## Xenopus laevis LOC108700788, Importin subunit beta-like isoform X1

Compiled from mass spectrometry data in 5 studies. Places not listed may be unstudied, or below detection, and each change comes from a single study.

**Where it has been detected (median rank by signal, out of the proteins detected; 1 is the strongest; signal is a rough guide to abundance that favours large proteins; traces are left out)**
• animal cap blastomeres  no. 250 of 740 (1 study)
• oocytes  no. 2200 of 5100 (1 study)

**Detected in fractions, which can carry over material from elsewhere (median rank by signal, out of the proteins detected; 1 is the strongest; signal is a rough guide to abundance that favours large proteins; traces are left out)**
• egg extract, chromatin  no. 58 of 840 (2 studies, 24 to 92)
• egg extract, sucrose gradient fraction  no. 120 of 2000 (1 study)